## Polar metabolites in liver of healthy chow-fed cynomolgus macaques (negative-ion targeted LC-MS/MS)

Liver from aged male cynomolgus macaques kept on chow and free of diabetes served as the control in a study comparing spontaneous and diet-induced diabetes. Water-soluble metabolites were extracted with methanol/water and measured by targeted multiple-reaction-monitoring LC-MS/MS in negative ion mode.

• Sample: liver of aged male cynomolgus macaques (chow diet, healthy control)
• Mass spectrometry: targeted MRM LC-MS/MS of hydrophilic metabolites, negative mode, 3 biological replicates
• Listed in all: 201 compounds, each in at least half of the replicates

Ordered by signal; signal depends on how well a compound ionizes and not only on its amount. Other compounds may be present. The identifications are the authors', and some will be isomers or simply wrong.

LPE 18:0 or LPE P-18:0; LPE 16:0 or LPE P-16:0; Xanthine; Glycerol 3-phosphate; Taurine; Phenylacetylglutamine; Xanthosine; Pantothenic acid; LPE P-18:2; Malic acid; Glycochenodeoxycholic acid; LPE 18:1; LPE P-20:4; Linoleic acid; Allantoin; LPE P-22:6; Uric acid; Palmitoleic acid; Phosphoenolpyruvic acid; Methylmalonic acid.
Dihomo-gamma-linolenic acid; LPE P-20:3; N-Acetyl-beta-alanine; Palmitic acid; EPA; 4-Pyridoxic acid; Glutamine; Argininosuccinic acid; Asparagine; Azelaic acid; UMP; Glucose; Homoserine or Threonine; Malonic acid; 3-Hydroxybutyric acid; Hypoxanthine arabinoside or Inosine; Indoleacetaldehyde; Serine; N-Lactoyl-phenylalanine; Arabitol.
Cystine; 2,4-Hexadienoic acid; Guanosine; Isovalerylglycine; Riboflavin; 5,6-Dimethylbenzimidazole; Hexadecanedioic acid; N-Acetylglucosamine 1-phosphate; Creatine; LPE P-16:1; LPE P-22:5; S-Adenosylhomocysteine; Hippuric acid; S-Sulfocysteine; 9,10-DiHOME or 12,13-DiHOME; Kynurenine; Propionylglycine; 2-Hydroxybutyric acid; Glycodeoxycholic acid; gamma-Glutamylleucine.
LPE P-20:2; LPE P-20:5; 8,15-DiHETE; Hexanoylglycine; Lactic acid; Levoglucosan; LPE P-18:3; N-Acetylleucine; 5-Methoxytryptophol; Glyceraldehyde 3-phosphate: found in 2 of 3; Glycoursodeoxycholic acid; dGMP; Pyroglutamic acid; Hypoxanthine; Hypotaurine; LPE P-22:4; cis-9,10-Epoxystearic acid; Mannose or myo-Inositol; Isoleucine; N-Oleoyl serine.
Citrulline; Taurodeoxycholic acid; LPE 14:0; Arachidic acid; FA 22:6 or DHA; Tetradecanedioic acid; Maltose or Lactose or Lactulose; Tryptamine; Phosphoserine; N-Formylkynurenine; Indoleacrylic acid; Glucuronic acid; Lauric acid; 3-Hydroxyisovaleric acid; 2-Methylguanosine; FA 18:2; Galactitol; Glutaric acid or Ethylmalonic acid or Methylsuccinic acid; 2-Hydroxypalmitic acid; LPA 16:0.
Sorbitol; N-Linoleoyl glycine; FA 20:2; LPA 18:0; Pimelic acid; 4-Hydroxybenzoic acid; Ricinoleic acid; Aminomalonic acid; Tyrosol; 16-Hydroxyhexadecanoic acid; Glycyl-phenylacrylic acid; Suberic acid; N-Acetylthreonine; Methyl glutaric acid; Carnosine; Adipic acid; O-Acetylserine; Taurocholic acid; Ellagic acid; D-Alanyl-D-alanine.
N-Acetylmethionine; N-Amidinoaspartic acid; Guanine; Caffeic acid; 13-HODE; 5-Hydroxyhexanoic acid; 3-Methylcrotonylglycine; Pseudouridine; Citramalic acid; Oxaloacetic acid; Arginine; 3-(3-Hydroxyphenyl)-3-hydroxypropanoic acid; N-Acetylornithine; Dihydroorotic acid; N2,N2-Dimethylguanosine; 6beta-Hydroxytestosterone; Rhamnose or Fucose; Hydrocinnamic acid; 9-HpODE; Gamma-Linolenic acid or Alpha-Linolenic acid.
2-Oxoglutaric acid; 2-Hydroxy-3,5-dinitrobenzoic acid; Asp-Phe; 2-Formamidobenzoic acid; Eicosatrienoic acid; Kynurenic acid; Mandelic acid; Orthocholic acid; 4-Hydroxyhippuric acid; 4-Hydroxybenzyl alcohol; 3,4-Dihydroxyphenylglycol; 7-Ketolithocholic acid or 12-Ketolithocholic acid; 4-Hydroxybenzaldehyde; Dioxindole; LPG 18:1; Sedoheptulose 7-phosphate; Prostaglandin E2; Deoxyribose 1-phosphate; Salicyluric acid; Fumaric acid.
Biotin; 12-HETE; 4-Hydroxyglutamic acid; cAMP; Benzylsuccinic acid; Octadecanamide; 5-Methyluridine; 11,12-EET; 13-OxoODE; Indolepropionic acid; Cortisol 21-acetate; Catechol; N-Acetylglycine; 3-Hydroxypropionic acid; Pyrrole-2-carboxylic acid; 9-HETE or 5-HETE; Dethiobiotin; 5-HEPE; Eicosadienoic acid; Elaidic acid.
2-Hydroxyisocaproic acid; 18-HETE or 17-HETE; Propylparaben; 13-HOTrE; Phenyllactic acid; 14-HDHA; Homovanillic acid; 9-OxoODE; 3-Hydroxyanthranilic acid; 2',4'-Dihydroxyacetophenone or Methylparaben; Capric acid; 3-Hydroxypalmitic acid; N-(2-Methylbenzoyl)glycine or Phenylacetylglycine; 12,13-EpOME or 9,10-EpOME; Cysteine; Thyroxine; 2-Methoxybenzoic acid; UTP; 15-HEPE or 18-HEPE or 12-HEPE; PGF2alpha.
23-Deoxydeoxycholic acid.

Lysophosphatidylethanolamines, including plasmalogen forms, rank highest, together with xanthine, glycerol 3-phosphate, taurine and xanthosine, which fits the liver's roles in purine breakdown and taurine synthesis. Glycochenodeoxycholic acid and the urea-cycle intermediate argininosuccinic acid are also detected. Liver tissue contains blood, and peak areas depend on how well each compound ionizes.